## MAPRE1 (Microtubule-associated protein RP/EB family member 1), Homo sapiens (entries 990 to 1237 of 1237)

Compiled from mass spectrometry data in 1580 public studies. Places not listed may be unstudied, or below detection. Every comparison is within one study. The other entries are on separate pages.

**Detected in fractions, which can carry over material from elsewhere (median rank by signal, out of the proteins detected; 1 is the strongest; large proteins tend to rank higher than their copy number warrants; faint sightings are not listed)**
• foreskin fibroblasts, cytoplasm: #790 of 5900 (1 study)
• aorta, anion exchange late peak: #420 of 1700 (1 study)
• iPSC-derived astrocytes, extracellular vesicles (Homo sapiens with JC polyomavirus): #620 of 3600 (1 study)
• hippocampus, lysis buffer extract: #680 of 4300 (1 study)
• keratinocytes, integrin adhesion complexes: #400 of 1500 (1 study)
• C-33 A cells, cytoplasm: #510 of 2300 (1 study)
• vascular smooth muscle cells, extracellular vesicles: #660 of 3900 (1 study)
• H2228 cells, culture medium: #390 of 1300 (1 study)
• bronchoalveolar lavage fluid, depleted of abundant proteins: #440 of 1700 (1 study)
• Caco-2 cells, extracellular vesicles: #440 of 1700 (1 study)
• bone marrow mesenchymal stromal cells, culture medium: #480 of 1900 (1 study)
• 16HBE14o- cells, microvesicles (Homo sapiens with Mycobacteroides abscessus): #750 of 4500 (1 study)
• HEK293T cells, microsomes: #910 of 6400 (1 study)
• hippocampus, RIPA buffer extract: #740 of 4200 (1 study)
• iPSC-derived astrocytes, extracellular vesicles: #690 of 3600 (1 study)
• HEK293T cells, extracellular vesicles: #750 of 4200 (1 study)
• brain microvascular endothelial cells, extracellular vesicles: #620 of 2900 (1 study)
• COLO 205 cells, culture medium: #550 of 2200 (1 study)
• KG-1a cells, SMA-resistant membranes: #600 of 2700 (1 study)
• pancreatic stellate cells, culture medium: #550 of 2100 (1 study)
• 3D bone model, culture medium: #570 of 2300 (1 study)
• engineered vascular tissue, soluble extract: #1100 of 8100 (1 study)
• cerebral cortex, synaptoneurosomes: #890 of 5400 (1 study)
• U2OS cells, nucleus: #680 of 3100 (1 study)
• K562 cells, NP-40-soluble fraction: #900 of 5400 (1 study)
• HEK293F cells, nucleus: #880 of 5100 (1 study)
• PANC-1 cells, culture medium: #580 of 2200 (2 studies, 480 to 680)
• U2OS cells, mitochondria-enriched membranes: #770 of 3900 (1 study)
• HCT116 cells, cytoplasm: #690 of 3000 (2 studies, 680 to 700)
• Huh7 cells, cytoplasm: #970 of 5700 (1 study)
• kidney organoids, cellular fraction: #840 of 4100 (1 study)
• HT-29 cells, extracellular vesicles: #630 of 2300 (1 study)
• HCT116 cells, nucleus: #790 of 3500 (1 study)
• retina, lysis buffer extract: #900 of 4400 (1 study)
• retina, RIPA buffer extract: #930 of 4600 (1 study)
• KBM-7 cells, chromatin: #800 of 3200 (1 study)
• white matter, extracellular vesicles: #860 of 3500 (1 study)
• neuroblastoma xenograft, plasma membrane: #960 of 4300 (1 study)
• PANC-1 cells, extracellular vesicles: #740 of 2500 (1 study)
• colorectal cancer organoids, culture medium: #920 of 3700 (1 study)
• HEK293T cells, mitochondria: #800 of 2800 (1 study)
• A549 cells, early endosomes (Homo sapiens with Influenza A virus): #1300 of 7400 (1 study)
• A549 cells, late endosomes (Homo sapiens with Influenza A virus): #1300 of 7200 (1 study)
• IMR-5 cells, plasma membrane: #1000 of 4500 (1 study)
• H1299 cells, nuclear inclusions: #910 of 3300 (1 study)
• ASC52telo cells, extracellular vesicles: #960 of 3700 (1 study)
• cerebral cortex, microvessels: #1200 of 6100 (1 study)
• PC-3 cells, extracellular vesicles: #980 of 3600 (1 study)
• fibroblasts, mitochondria-enriched membranes: #920 of 3100 (1 study)
• HEK293F cells, microsomes: #1000 of 3500 (1 study)
• SH-SY5Y cells, plasma membrane: #1200 of 4600 (1 study)
• SK-N-BE(2)-C cells, plasma membrane: #1200 of 4900 (1 study)
• fibroblasts, organelles (Homo sapiens with Murine respirovirus): #1500 of 6700 (1 study)
• spinal cord, synaptoneurosomes: #1400 of 5500 (1 study)
• glioblastoma cells, mitochondria-associated membranes: #1700 of 7500 (1 study)
• engineered vascular tissue, ECM-enriched extract (guanidine): #1800 of 7800 (1 study)
• fibroblasts, organelles: #1700 of 6700 (1 study)
• angular gyrus, sarkosyl-insoluble fraction: #1900 of 7500 (1 study)

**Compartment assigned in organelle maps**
• cytosol: HFFF2 cells, HEK293 cells, SGBS adipocytes, SGBS preadipocytes, THP-1 cells, iPSC-CMs, A549 cells
• cytoplasm: MRC-5 cells, liver, HCT116 cells

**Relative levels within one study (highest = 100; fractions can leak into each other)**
• HCC38 cells 100, HCC1143 cells 89, BT-20 cells 85, SUM149PT cells 77, down to HCC1419 cells 49
• Kupffer cells 100, liver sinusoidal endothelial cells 74, hepatic stellate cells 73, hepatocytes 5
• U-937 cells 100, HEL92.1.7 cells 71, THP-1 cells 55, SET-2 cells 49, down to HL-60 cells 19
• SK-MEL-1 cells 100, SK-MEL-3 cells 94, RPMI-7951 cells 73, SH-4 cells 58, down to A375 cells 37
• TT cells 100, COR-L24 cells 73, SU.86.86 cells 67, KYSE-270 cells 37
• 2102Ep cells 100, embryonic stem cells 96, foreskin fibroblasts 36
• HFE cells 100, MKN cells 52, NUGC cells 16
• fractions of trophectoderm stem cells: whole 100, extracellular vesicles 33
• HLF cells 100, HLE cells 90, SNU-387 cells 75, HuH-6 cells 62, down to HepG2 cells 44
• BLM cells 100, NCI-H2030 cells 91, SK-MEL-147 cells 85, LPS141 cells 73, down to MCF7 cells 41
• PANC-1 cells 100, SW1990 cells 97, AsPC-1 cells 89, MIA PaCa-2 cells 85, down to HPAC cells 50
• HLF cells 100, HLE cells 91, SNU-387 cells 74, Huh-6 cells 63, down to PH5CM-LTb1 cells 41
• NCI-H23 cells culture medium 100, NCI-H1975 cells culture medium 48, NCI-H1437 cells culture medium 41
• KURAMOCHI cells 100, JHOC-5 cells 80, OVSAHO cells 78, SK-OV-3 cells 76, down to CaOV3 cells 28
• bone marrow reticulocytes 100, reticulocytes 53, red blood cells 29
• K562 cells 100, MOLM-16 cells 75, NOMO-1 cells 47
• MDA-MB-231 cells 100, BT-549 cells 98, MCF10A cells 30
• fractions of HEK293T cells: whole 100, microsomes 72, REEP5-positive ER membrane vesicles 54
• fractions of HEK293T cells: whole 100, microsomes 69, SEC61b-positive ER membrane vesicles 54
• fractions of aorta: anion exchange early peak 100, anion exchange late peak 35, whole extract 14
• fractions of aorta: anion exchange late peak 100, whole extract 58, heparin cation exchange peak 44

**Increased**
• human 22Rv1 prostate cancer cells | PeS-9 (4 µM, 48 h) vs DMSO vehicle | 1.7-fold (n=3)
• human A375 melanoma cells | gemcitabine (20 nM, 24 h) vs untreated | 1.5-fold (n=3)
• ascending colon biopsies from pediatric patients | Crohn's disease affected area vs control | 1.6-fold (n=32)
• ascending colon biopsies from pediatric patients | ulcerative colitis affected area vs control | 1.5-fold (n=30)
• blood plasma fractions of elderly patients after depletion of abundant proteins | activated platelet-rich plasma vs platelet-poor plasma | 7.6-fold (n=32)
• human bone marrow reticulocytes vs human circulating reticulocytes isolated from peripheral blood | bone marrow (immature) reticulocytes vs circulating reticulocytes | 1.7-fold (n=4)
• human BT-549 breast cancer cells vs human MCF-10A breast epithelial cells | BT-549 triple-negative breast cancer cells vs non-tumorigenic MCF-10A cells | 3.3-fold (n=9)
• human Calu-3 cells | SARS-CoV-2 infection (24 h) vs mock | 1.9-fold (n=3)
• human cerebral organoids derived from stem cells | day 43 vs day 0 of differentiation | 1.4-fold (n=4)
• human cerebral organoids derived from stem cells | day 70 vs day 0 of differentiation | 1.7-fold (n=4)
• human cerebral organoids derived from stem cells | day 120 vs day 0 of differentiation | 1.7-fold (n=4)
• cerebrospinal fluid from human patients | subarachnoid hemorrhage vs control | 2.9-fold (n=4)
• 10-week cortical organoids differentiated from human induced pluripotent stem cells vs human induced pluripotent stem cells (UCLiOO017-A-1 line) | cortical organoids (IDMA medium) vs undifferentiated iPSCs | 2.7-fold (n=3)
• embryoid bodies differentiated from human hi12 iPSCs vs human hi12 induced pluripotent stem cells | embryoid bodies vs iPSCs | 1.4-fold (n=3)
• hepatic progenitor cells (day 9 of differentiation) derived from human embryonic stem cells | HNF4A SUMO consensus motif mutant (K365R, D367A) vs wild type, at day 9 | 1.7-fold (n=4)
• immature hepatocytes (day 16 of differentiation) derived from human embryonic stem cells | HNF4A DNA-binding domain deletion vs wild type, at day 16 | 1.8-fold (n=4)
• H9 human embryonic stem cells differentiating into induced neurons by NGN2 induction | day 6 vs day 0 of neuronal differentiation | 1.3-fold (n=2)
• H9 human embryonic stem cells differentiating into induced neurons by NGN2 induction | day 8 vs day 0 of neuronal differentiation | 1.6-fold (n=2)
• H9 human embryonic stem cells differentiating into induced neurons by NGN2 induction | day 10 vs day 0 of neuronal differentiation | 1.8-fold (n=2)
• H9 human embryonic stem cells differentiating into induced neurons by NGN2 induction | day 12 vs day 0 of neuronal differentiation | 1.7-fold (n=2)
• human iPSC-derived NGN2-induced glial-free excitatory neurons (igNeurons) differentiated from iPSCs | 9 days of differentiation vs undifferentiated iPSCs | 1.7-fold (n=3)
• human iPSC-derived NGN2-induced glial-free excitatory neurons (igNeurons) differentiated from iPSCs | day 40 neurons vs undifferentiated iPSCs | 1.9-fold (n=3)
• human iPSC-derived cells carrying doxycycline-inducible NGN2, cultured feeder-free | day 7 of neuronal induction vs undifferentiated iPSCs | 1.6-fold (n=3)
• human induced pluripotent stem cells 201B7 vs human dermal fibroblasts HDF1388 in culture | iPSC 201B7 vs parental dermal fibroblasts | 1.6-fold (n=3)
• human KOLF2.1J iPSCs differentiated into neurons in culture | day 10 of neuronal differentiation vs undifferentiated iPSCs | 2.1-fold (n=5)
• human KOLF2.1J iPSCs differentiated into neurons in culture | day 14 of neuronal differentiation vs undifferentiated iPSCs | 2.2-fold (n=5)
• human KOLF2.1J iPSCs differentiated into neurons in culture | day 21 of neuronal differentiation vs undifferentiated iPSCs | 2.2-fold (n=5)
• human KOLF2.1J iPSCs differentiated into neurons in culture | day 28 of neuronal differentiation vs undifferentiated iPSCs | 1.8-fold (n=5)
• lysosomes isolated by Lyso-IP from human K562 CRISPRi cells (total lysosomal extract) | ATP6V1E1 knockdown vs non-targeting control | 1.7-fold (n=3)
• liver tissue from patients with hepatocellular carcinoma | hepatocellular carcinoma tumor vs adjacent non-tumor tissue | 1.8-fold (n=124)
• formalin-fixed paraffin-embedded liver tissue from patients with hepatocellular carcinoma | lymphocyte-rich hepatocellular carcinoma vs adjacent normal tissue | 1.8-fold (n=13)
• RIPA-soluble protein fraction of human liver tissue | severe alcohol-related hepatitis vs healthy liver | 1.6-fold (n=11)
• surgically resected lung tissue from lung adenocarcinoma patients | lung adenocarcinoma vs matched adjacent normal lung | 1.6-fold (n=22)
• human MDA-MB-231 breast cancer cells vs human MCF-10A breast epithelial cells | MDA-MB-231 triple-negative breast cancer cells vs non-tumorigenic MCF-10A cells | 3.3-fold (n=9)
• formalin-fixed paraffin-embedded pancreas tissue from people | acinar cell carcinoma vs normal | 1.5-fold (n=9)
• formalin-fixed paraffin-embedded pancreas tissue from people | pancreatoblastoma vs normal | 1.5-fold (n=9)
• human RD-ES Ewing sarcoma cells with doxycycline-inducible EWSR1-FLI1 shRNA | doxycycline-induced EWSR1-FLI1 knockdown vs untreated | 2.1-fold (n=3)
• chromatin fraction of human U2OS cells | H2O2 (60 min) vs untreated | 1.6-fold (n=4)
• human WI-38 fibroblasts made senescent by etoposide treatment | RAD23B siRNA vs non-targeting control siRNA, in etoposide-induced senescent cells | 1.3-fold (n=4)

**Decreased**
• human 1BR3-hTERT immortalized fibroblasts | 6 Gy irradiation (48 h) vs untreated, in PBRM1 knockout cells | 1.3-fold (n=2)
• human 22Rv1 prostate cancer cells vs human RWPE-1 benign prostate epithelial cells | 22Rv1 prostate cancer cells vs benign RWPE-1 cells, both in MEM | 2.9-fold (n=3)
• human bone marrow-derived mesenchymal stromal cells expanded in culture | adipogenic differentiation (14 days) vs undifferentiated | 2.5-fold (n=5)
• human neocortex-derived neuroepithelial stem cell cultures | 60 days of differentiation vs undifferentiated stem cells | 3.2-fold (n=3)
• human neocortex-derived neuroepithelial stem cell cultures | 120 days of differentiation vs undifferentiated stem cells | 1.7-fold (n=2)
• human HFFF-TERT fibroblasts | MG132 (from 2 h after infection) vs no MG132, in vaccinia virus infection at 12 h | 1.3-fold (n=3)
• human HMC3 microglial cells | Torin2 (24 h) vs DMSO | 1.5-fold (n=3)
• decellularized extracellular matrix deposited by iPSC-derived cardiac fibroblasts | pro-fibrotic conditions (no bFGF, higher seeding density) vs control (bFGF) | 1.9-fold (n=3)
• human iPSC-derived (KOLF2.1J) neurons differentiated for 21 days | HSV-1 (MOI 0.1, 5 days) vs mock infection | 2.4-fold (n=3)
• human iPSC-derived (KOLF2.1J) neurons differentiated for 21 days | HSV-1 (MOI 1, 5 days) vs mock infection | 3.7-fold (n=3)
• human iPSC-derived (KOLF2.1J) neurons differentiated for 21 days | HSV-1 (MOI 5, 5 days) vs mock infection | 2.5-fold (n=3)
• human Ff-I01 iPSCs differentiated into hepatocyte-like cells in 2D culture | day 7 of differentiation vs day 0 iPSCs | 1.8-fold (n=3)
• human Ff-I01 iPSCs differentiated into hepatocyte-like cells in 2D culture | day 9 of differentiation vs day 0 iPSCs | 1.5-fold (n=3)
• human Ff-I01 iPSCs differentiated into hepatocyte-like cells in 2D culture | day 11 of differentiation vs day 0 iPSCs | 2.1-fold (n=3)
• human Ff-I01 iPSCs differentiated into hepatocyte-like cells in 2D culture | day 13 of differentiation vs day 0 iPSCs | 2.9-fold (n=3); this study has 2 more such comparisons
• fresh-frozen tumour tissue from patients with liver or bile duct cancers | hepatocellular carcinoma vs intrahepatic cholangiocarcinoma on normal liver | 2.3-fold (n=6)
• human LNCaP prostate cancer cells vs human RWPE-1 benign prostate epithelial cells | LNCaP prostate cancer cells vs benign RWPE-1 cells, both in MEM | 2.2-fold (n=3)
• human MCF-7 breast cancer cells FACS-sorted from 3D spheroids | co-culture with neural progenitor cells vs spheroids alone | 1.4-fold (n=4)
• human MiaPaCa-2 pancreatic cancer cells | FT709 (10 µM, 24 h) vs DMSO | 1.6-fold (n=6)
• human MiaPaCa-2 pancreatic cancer cells | WEHI-092 (10 µM, 24 h) vs DMSO | 1.5-fold (n=5)
• pancreatic cells differentiated in vitro from human embryonic stem cell line HUES8 | day 59 duct-like organoids vs day 13 pancreatic progenitors | 1.5-fold (n=3)
• human PaTu-8902 pancreatic cancer cells | 500 nM brequinar (7 days) vs DMSO | 1.3-fold (n=3)
• human PC3 prostate cancer cells vs human RWPE-1 benign prostate epithelial cells | PC3 prostate cancer cells vs benign RWPE-1 cells, both in MEM | 1.9-fold (n=3)
• human erythrocytes isolated from peripheral blood vs human circulating reticulocytes isolated from peripheral blood | erythrocytes vs circulating reticulocytes | 1.8-fold (n=4)
• human ReNcell neural stem cells differentiated into neurons | day 18 vs day 0 of neuronal induction, 3D culture | 1.4-fold (n=2)
• human SH-SY5Y neuroblastoma cells infected with Trypanosoma cruzi | ST8Sia2 siRNA silencing vs transfection reagent alone, both infected with T. cruzi | 1.7-fold (n=3)
• human THP-1 cells | Semliki Forest virus infection vs mock | 1.7-fold (n=4)
• human wild-type THP-1 cells | PMA (24 h) vs untreated | 3.2-fold (n=4)
• serum-free conditioned medium from PMA-differentiated human THP-1 macrophages | M1 polarisation (IFN-γ and LPS) vs unpolarised M0 | 1.6-fold (n=3)

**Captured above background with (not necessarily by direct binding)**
• pull-downs with NeutrAvidin beads from lysates of human bone marrow stromal cells | 6psHA pull-down vs biotin alone | 17-fold (n=5)
• streptavidin pull-downs of biotinylated proteins from human cells expressing APEX constructs | APEX-KCNK3 pull-down vs YFP or empty-vector control | quantified only in APEX-KCNK3 (n=3)
• streptavidin pull-downs of biotinylated proteins from human cells with doxycycline-inducible TurboID fusions | RAF1-TurboID vs GFP-TurboID, both serum starved for 20 h | 2.3-fold (n=3)
• streptavidin pull-downs of biotinylated proteins from human cells with doxycycline-inducible TurboID fusions | RAF1-TurboID vs GFP-TurboID, both amino acid starved for 30 min | 2.2-fold (n=3)
• BioID proximity-labeling pull-downs from human Flp-In T-REx 293 cells | BirA-ADAR1 p150 vs BirA-GFP, untreated | quantified only in p150 untreated (n=3)
• BioID proximity-labeling pull-downs from human Flp-In T-REx 293 cells | BirA-ADAR1 p150 vs BirA-GFP, both interferon alpha 2a treated | quantified only in p150 IFN (n=3)
• BioID proximity-labeling pull-downs from human Flp-In T-REx 293 cells | BirA-ADAR1 p150 vs BirA-GFP, both poly(I:C) treated | 3.4-fold (n=3)
• BioID proximity-labeling pull-downs from human Flp-In T-REx 293 cells | BirA-ADAR1 p150 EAA mutant vs BirA-GFP, both interferon alpha 2a treated | quantified only in p150 EAA IFN (n=3)
• BioID proximity-labeling pull-downs from human Flp-In T-REx 293 cells | BirA-ADAR1 p150 EAA mutant vs BirA-GFP, both poly(I:C) treated | 2.5-fold (n=3)
• immunoprecipitates from DSP-crosslinked human HCT116 cells | anti-Protrudin immunoprecipitation vs no-antibody control | 2.2-fold (n=3)
• streptavidin pull-downs of biotinylated nuclear proteins from human HCT116 cells | RBM42-APEX2 pull-down vs parental control without APEX2, untreated | quantified only in RBM42-APEX2 untreated (n=3)
• streptavidin pull-downs of biotinylated nuclear proteins from human HCT116 cells | RBM42-APEX2 pull-down vs parental control without APEX2, both etoposide-treated | quantified only in RBM42-APEX2 etoposide (n=3)
• streptavidin pull-downs from human HCT116 cells | RPN11-biotin pull-down vs untagged wild-type control, not crosslinked | 2.2-fold (n=2)
• streptavidin pull-downs of biotinylated proteins from human HEK293 Flp-In T-REx cells carrying BirA*-FLAG-HDLBP | BirA*-FLAG-HDLBP induced (doxycycline) vs uninduced, both with biotin | quantified only in HDLBP BioID (n=2)
• proximity-labelled proteins in human Flp-In T-REx 293 UPF3B knockout cells | TurboID-UPF3B wild type vs TurboID control | quantified only in UPF3B wild type (n=3)
• streptavidin pull-downs of biotinylated proteins from human HEK293 Flp-In T-REx cells expressing FLAG-TurboID constructs | RNPS1 C-terminal deletion-TurboID vs NLS-TurboID control | quantified only in RNPS1 DelC (n=4)
• streptavidin pull-downs of biotinylated proteins from human HEK293 cells | APEX2-CFTR WT pull-down vs non-transfected cells | quantified only in APEX2-CFTR WT (n=3)
• streptavidin pull-downs of probe-labeled proteins from HEK293 cell lysate | 10 µM P4:30 probe vs DMSO without probe | 3.1-fold (n=4, technical repeats)
• streptavidin pull-downs of biotinylated proteins from human Flp-In T-REx HEK293 cells | TurboID-SCAPER pull-down vs untagged cells, both with combretastatin A4 | 16-fold (n=2)
• streptavidin pull-downs of probe-labelled HEK293 cell lysate | alkyne probe ABP816 pull-down vs DMSO | quantified only in Probe ABP816 (n=3)
• streptavidin pull-downs of probe-labelled HEK293 cell lysate | alkyne probe ABP865 pull-down vs DMSO | quantified only in Probe ABP865 (n=3)
• StrepTactin pull-downs from doxycycline-induced human HEK 293 cells overexpressing a Strep-HA-tagged bait | SLC4A4 pull-down vs GFP alone | 15-fold (n=2)
• human 293T cells expressing APEX2 alone or APEX2-tagged ER exit site components | APEX2-SEC12 vs APEX2 alone, in parental cells | quantified only in PAR SEC12 (n=4)
• human 293T cells expressing APEX2 alone or APEX2-tagged ER exit site components | APEX2-SEC13 vs APEX2 alone, in parental cells | quantified only in PAR SEC13 (n=4)
• human 293T cells expressing APEX2 alone or APEX2-tagged ER exit site components | APEX2-SEC23B vs APEX2 alone, in parental cells | quantified only in PAR SEC23B (n=4)
• human 293T cells expressing APEX2 alone or APEX2-tagged ER exit site components | APEX2-SEC24A vs APEX2 alone, in parental cells | quantified only in PAR SEC24A (n=4); this study has 8 more such comparisons
• streptavidin pull-downs from human HEK293T cells | miniTurbo-CSNK1G1 (30 min biotin) vs miniTurbo-V5 alone (60 min biotin) | quantified only in CK1γ1 bait (n=3)
• streptavidin pull-downs from human HEK293T (Flp-In T-REx 293) cells with tetracycline-induced expression of the biotin ligase BirA*, grown with biotin | PSMA4-BirA* pull-down vs BirA* alone | 2.5-fold (n=4)
• streptavidin pull-downs of biotinylated proteins from human HEK293T cells | APEX2-HspB2 with equimolar HspB3 vs APEX2-NLS control | 2.9-fold (n=2)
• anti-Flag pull-downs from human HEK293T cells | Flag-p62 pull-down vs empty vector pull-down | 13-fold (n=3)
• anti-FLAG pull-downs from human HEK293T cells co-expressing the ISG15 conjugation enzymes E1, E2 and E3 | FLAG-GAPDH pull-down vs FLAG-GFP alone, both with conjugation-defective ISG15-AA | 2.4-fold (n=3)
• centrosome-bait immunoprecipitates from iPSC-derived human neurons (day 40) | CDK5RAP2 pull-down vs no-antibody control | quantified only in CDK5RAP2 (n=4)
• anti-AATF immunoprecipitates from human KMS-27 multiple myeloma cells vs anti-IgG immunoprecipitates from human KMS-27 multiple myeloma cells | AATF pull-down vs normal IgG control | quantified only in AATF IP (n=4)
• streptavidin pull-downs from human SH-SY5Y cells stably expressing myc-APEX2-CCNF | APEX2-CCNF biotinylation with biotin-phenol vs without biotin-phenol | 9.1-fold (n=3)
• streptavidin pull-downs from human U2OS Flp-In T-REx cells expressing TurboID fusions, induced with tetracycline for 24 h | TurboID-TAp53β pull-down vs TurboID alone | quantified only in TAp53β (n=3)
• streptavidin pull-downs from human U2OS Flp-In T-REx cells expressing TurboID fusions, induced with tetracycline for 24 h | TurboID-Δ40p53α pull-down vs TurboID alone | quantified only in Δ40p53α (n=3)

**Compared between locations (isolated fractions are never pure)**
• Homo sapiens | embryonal carcinoma cells vs foreskin fibroblasts | 2.8-fold higher (n=3)
• guanidine-HCl extracts of thoracic aortic aneurysm tissue from patients | anion exchange early peak vs protein extract | 6.5-fold higher (n=3)
• guanidine-HCl extracts of thoracic aortic aneurysm tissue from patients | anion exchange late peak vs early peak | 2.4-fold lower (n=3)
• Homo sapiens blood plasma | extracellular vesicles vs neat plasma | 2.9-fold lower (n=2, technical repeats)
• archival FFPE triple-negative breast cancer tissue, laser-microdissected cellular neighborhoods | immune-enriched vs tumor-enriched cellular neighborhood | 1.6-fold higher (n=4)
• Homo sapiens CD4+ T cells | nucleus vs cytosol, resting cells | 4.1-fold lower (n=3)
• Homo sapiens CD4+ T cells | membrane/organelle fraction vs cytosol, resting cells | 3.3-fold lower (n=3)
• cortical brain tissue of healthy adult humans | isolated cerebral vessels vs bulk cortical tissue | 2.5-fold lower (n=4)
• Homo sapiens cultured cells | nucleus vs cytoplasm in mock-infected cells | 2.8-fold lower (n=4)
• conditioned medium of human DiFi colorectal cancer cells | supermeres vs extracellular vesicle pellet, 2D culture | quantified only in Supermere 2D (n=3)
• Homo sapiens | embryonic stem cells vs foreskin fibroblasts | 2.7-fold higher (n=3)
• Homo sapiens | fibroblasts vs embryonic stem cells | 1.5-fold lower (n=3)
• laser-capture microdissected formalin-fixed lung tissue from humans | fibroblastic foci vs IPF alveoli | 2.4-fold higher (n=12)
• Homo sapiens foreskin fibroblasts | nuclear vs cytoplasmic fraction, mock-infected | 9.3-fold lower (n=3)
• Homo sapiens plasma membrane | HBMEC/ciB vs hCMEC/D3 plasma membrane | 1.6-fold higher (n=3)
• Homo sapiens HEK293F cells | nuclear fraction vs cytoplasmic fraction | 3.2-fold lower (n=4)
• human HEK293T cells expressing cleavable epitope-tagged REEP5 | microsomes vs cell lysate | 1.5-fold lower (n=3)
• human HEK293T cells expressing cleavable epitope-tagged SEC61b | microsomes vs cell lysate | 1.5-fold lower (n=3)
• Homo sapiens | hepatic stellate cells vs hepatocytes | 14-fold higher (n=3)
• Homo sapiens | HLE cells vs PH5CH hepatocytes | 1.9-fold higher (n=3)
• Homo sapiens | HUVECs vs iPSCs | 1.8-fold higher (n=3)
• Homo sapiens iPSC-derived cortical neurons | neurites vs somata, wild-type ZNF804A | 1.9-fold higher (n=5)
• Homo sapiens | KURAMOCHI vs CAOV3 cells | 3.5-fold higher (n=6)
• Homo sapiens | liver sinusoidal endothelial cells vs hepatocytes | 14-fold higher (n=3)
• Homo sapiens | PC3 vs 22RV1 cells, both vehicle controls in full medium | 1.9-fold higher (n=2)
• Homo sapiens | RKO cells vs iPSCs | 1.4-fold lower (n=3)
• human SW480 colorectal cancer cells | small extracellular vesicles vs cell lysate | 1.9-fold lower (n=3)
• human SW480 colorectal cancer cells | large extracellular vesicles vs cell lysate | 2.1-fold lower (n=3)
• human SW480 colorectal cancer cells | small membrane-bound remnants vs cell lysate | 2-fold lower (n=3)
• human SW620 colorectal cancer cells | small extracellular vesicles vs cell lysate | 3.4-fold lower (n=3)
• human SW620 colorectal cancer cells | large extracellular vesicles vs cell lysate | 3.7-fold lower (n=3)
• human SW620 colorectal cancer cells | small membrane-bound remnants vs cell lysate | 2.2-fold lower (n=3)
• Homo sapiens trophectoderm stem cells | extracellular vesicles vs whole cell lysate | 2.6-fold lower (n=6)
• Homo sapiens | visceral vs subcutaneous adipose tissue | 1.8-fold lower (n=32)
• laser-microdissected formalin-fixed post-mortem human brain tissue | white matter vs cortex in control brain | 2.2-fold higher (n=3)

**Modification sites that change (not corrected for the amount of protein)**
• K148 GlyGly(K) remnant of ubiquitin and ISG15 conjugation (Q15691): lipid droplets isolated from oleic acid-treated, Mycobacterium tuberculosis-infected human THP-1 macrophages | ISG15 knockdown vs control | quantified only in Control (n=3)
• K66 acetylation (Q15691): human HAP1 cells | HDAC3 knockout with catalytically inactive HDAC3 vs wild type | 1.6-fold lower (n=3)
• K83 acetylation (Q15691): human HAP1 cells | HDAC3 knockout with catalytically inactive HDAC3 vs wild type | 1.4-fold lower (n=3)
• S140 phosphorylation (Q15691): human cardiac myocytes (HCM) in culture | 10% serum (10 min) vs untreated | 4.1-fold lower (n=4)
• S155 phosphorylation (Q15691): human A549 cells | HBSS starvation (1 h) vs fed DMEM | 2.2-fold higher (n=6)
• S155 phosphorylation (Q15691): human BL-2 Burkitt lymphoma cells | 30 min anti-IgM stimulation vs unstimulated, both with DMSO solvent | 2.2-fold higher (n=2)
• S155 phosphorylation (Q15691): human cardiac myocytes (HCM) in culture | 10% serum (10 min) vs untreated | 2.2-fold higher (n=4)
• S155 phosphorylation (Q15691): human D425 medulloblastoma cells | bFGF (50 ng/ml, 5 min) vs PBS, both with DMSO pretreatment | 1.6-fold higher (n=3)
• S155 phosphorylation (Q15691): human D425 medulloblastoma cells | bFGF (50 ng/ml, 5 min) vs PBS, both with Prostetin pretreatment | 1.7-fold higher (n=3)
• S155 phosphorylation (Q15691): human DLD-1 cells | 10% serum (10 min) vs untreated | 4.8-fold higher (n=4)
• S155 phosphorylation (Q15691): human NCI-H358 lung cancer cells | MRTX1257 (24 h) vs DMSO | 2.4-fold lower (n=4)
• S155 phosphorylation (Q15691): human HaCaT cells | 10% serum (10 min) vs untreated | 220-fold higher (n=4)
• S155 phosphorylation (Q15691): human HepG2 cells | 10% serum (10 min) vs untreated | 3.2-fold higher (n=4)
• S155 phosphorylation (Q15691): human MIA PaCa-2 pancreatic cancer cells | MRTX1257 (24 h) vs DMSO | 1.5-fold lower (n=4)
• S155 phosphorylation (Q15691): human ML-1 cells | 10% serum (10 min) vs untreated | 4.5-fold higher (n=4)
• S155 phosphorylation (Q15691): human retinal pigment epithelial cells | okadaic acid vs untreated | 6.9-fold higher (n=3)
• S155 phosphorylation (Q15691): human RPE1 epithelial cells | DYRK1B-SFB overexpression (doxycycline, 36 h) vs DYRK1B control line | 1.7-fold higher (n=2)
• S155 phosphorylation (Q15691): human skin-derived mast cells cultured from skin | SCF (8 min) vs untreated | 3.7-fold higher (n=3)
• S155 phosphorylation (Q15691): human skin-derived mast cells cultured from skin | SCF (30 min) vs untreated | 3.8-fold higher (n=3)
• S155 phosphorylation (Q15691): human skin-derived mast cells cultured from foreskin tissue | SCF (8 min) vs untreated | 3.7-fold higher (n=3)
• S155 phosphorylation (Q15691): human skin-derived mast cells cultured from foreskin tissue | SCF (30 min) vs untreated | 3.8-fold higher (n=3)
• S155 phosphorylation (Q15691): human SW-480 colorectal adenocarcinoma cells | LB-100 (4 µM, 12 h) vs untreated | 6.6-fold higher (n=4)
• S155 phosphorylation (Q15691): human T24 bladder cancer cells | hypoxia and glucose deprivation vs normoxia and glucose-replete | 3-fold lower (n=3)
• S155 phosphorylation (Q15691): CMAS knockout THP-1 macrophages stimulated with LPS | lipid-tethered Siglec-9 glycopolypeptide vs vehicle, both with LPS for 5 min | 1.5-fold higher (n=3)
• S165 phosphorylation (Q15691): human BL-2 Burkitt lymphoma cells | 30 min anti-IgM stimulation vs unstimulated, both with DMSO solvent | 1.8-fold higher (n=2)
• S165 phosphorylation (Q15691): human pluripotent stem cells differentiating into cerebral organoids | 8 days vs 0 min of differentiation | 1.4-fold higher (n=4)
• S9 phosphorylation (Q15691): human HCT116 cells | Salmonella infection (30 min) vs uninfected | 2.4-fold higher (n=3)
• S9 phosphorylation (Q15691): human HCT116 cells | Salmonella infection (2 h) vs uninfected | 1.6-fold higher (n=3)